**Oryza sativa 63 kDa globulin-like protein (Os03g0663800)**

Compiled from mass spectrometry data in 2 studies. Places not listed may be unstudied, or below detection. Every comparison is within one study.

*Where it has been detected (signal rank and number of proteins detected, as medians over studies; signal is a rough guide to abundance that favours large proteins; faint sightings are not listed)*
* seed: rank 2 of 6000 (1 study)

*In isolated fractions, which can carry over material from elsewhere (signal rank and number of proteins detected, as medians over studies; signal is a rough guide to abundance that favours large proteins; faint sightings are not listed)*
* mature grain, starch granules: rank 2 of 1200 (1 study)

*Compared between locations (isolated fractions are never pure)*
* Oryza sativa; seed vs leaf: 110-fold higher (n=3)